== PF3D7_1242000 (Sulfhydryl oxidase), Plasmodium falciparum ==

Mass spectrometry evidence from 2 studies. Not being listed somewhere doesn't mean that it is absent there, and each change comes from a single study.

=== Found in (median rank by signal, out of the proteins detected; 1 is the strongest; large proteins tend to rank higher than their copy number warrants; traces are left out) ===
- gametocytes — #2300 of 4300 (1 study)
- cultured cells — #2700 of 4100 (1 study)
- asexual blood stage (Plasmodium falciparum with Homo sapiens) — #3500 of 5900 (1 study)